Oleoyl ethanolamide

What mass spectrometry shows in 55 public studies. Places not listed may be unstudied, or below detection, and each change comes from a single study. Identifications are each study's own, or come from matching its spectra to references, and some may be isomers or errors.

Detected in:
  blood plasma (Homo sapiens); 14 studies
  blood serum (Mus musculus); 4 studies
  blood plasma (Mus musculus); 4 studies
  blood serum (Homo sapiens); 3 studies
  feces (Homo sapiens); 3 studies
  cecal contents (Mus musculus); 3 studies
  skeletal muscle (Bos taurus); 2 studies
  feces (Mus musculus); 2 studies
  colon contents (Mus musculus); 2 studies
  right ventricle (Rattus norvegicus); 2 studies
  feces (microbial community with Homo sapiens); 2 studies
  edible part (Allium cepa); 1 study
  edible part (Allium sativum); 1 study
  MDCK cells (Canis lupus familiaris); 1 study
  edible part (Cicer arietinum); 1 study
  head (Drosophila melanogaster); 1 study
  edible part (Glycine max); 1 study
  scalp (Homo sapiens); 1 study
  blood serum (Homo sapiens with Plasmodium falciparum); 1 study
  liver (Homo sapiens); 1 study
  fallopian tube epithelial cells (Homo sapiens); 1 study
  ovarian cancer cells (Homo sapiens); 1 study
  brain (Mesocricetus auratus); 1 study
  brain (Mus musculus); 1 study
  hindbrain (Mus musculus); 1 study
  cecal contents (Mus musculus with Clostridioides difficile); 1 study
  lung (Mus musculus); 1 study
  small intestine contents (Mus musculus); 1 study
  blood plasma (Mus musculus with Plasmodium chabaudi); 1 study
  cecum (Mus musculus with Escherichia coli); 1 study
  cecum (Mus musculus); 1 study
  cultured kidney cells (Mus musculus); 1 study
  heart (Mus musculus); 1 study
  colon mucosa (Mus musculus); 1 study
  stomach contents (Mus musculus); 1 study
  proximal small intestine contents (Mus musculus); 1 study
  mid small intestine contents (Mus musculus); 1 study
  distal small intestine contents (Mus musculus); 1 study
  cerebral cortex (Mus musculus); 1 study
  extensor digitorum longus muscle (Mus musculus); 1 study
  soleus muscle (Mus musculus); 1 study
  gastrocnemius muscle (Mus musculus); 1 study
  CD4+ T cells (Mus musculus); 1 study
  edible part (Olea europaea); 1 study
  rumen fluid (Ovis aries); 1 study
  edible part (Phaseolus vulgaris); 1 study
  fruit (Phoenix dactylifera); 1 study
  hippocampus (Rattus norvegicus); 1 study
  blood plasma (Rattus norvegicus); 1 study
  edible part (Spinacia oleracea); 1 study
  cultured cells (Veillonella parvula); 1 study
  edible part (Zea mays); 1 study

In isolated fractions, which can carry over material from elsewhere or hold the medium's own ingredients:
  cultured cells, culture medium (Veillonella parvula); 1 study

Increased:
  blood plasma of adult male C57BL/10 wild-type and mdx mice; mdx vs wild type, both after scruff stress: 1.8-fold (n=8)
  serum of adult male C57BL/6J mice; ozone vs air exposure, both on normal drinking water: 2.4-fold (n=8)
  serum of adult male C57BL/6J mice; antibiotic cocktail vs normal drinking water, both exposed to air: 2.4-fold (n=7)
  cecal content of cefoperazone-treated adult C57BL/6 mice; 30 h after C. difficile challenge vs before challenge: 2-fold (n=7)
  spent culture medium of Veillonella parvula grown anaerobically in SK medium; lactate plus nitrate vs lactate alone: 10-fold (n=3)
  spent culture medium of Veillonella parvula grown anaerobically in SK medium; lactate plus nitrate vs nitrate alone: 3.2-fold (n=3)
  mouse Ift88-null kidney cells; Ift88 knockout vs Ift88 rescue: 1.6-fold (n=6)
  feces of adult C57BL/6 mice; specific-pathogen-free microbiota vs germ-free: 4.6-fold (n=6)

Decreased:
  luminal contents of the distal small intestine of C57BL/6 mice; amoxicillin vs vehicle: 2.6-fold (n=6)
  feces of infants and young children; age 2 months vs birth: 4.4-fold (n=40)
  cooked pectoralis profundus muscle of Black Angus cattle; pasture-finished vs grain-finished: 2.1-fold (n=18)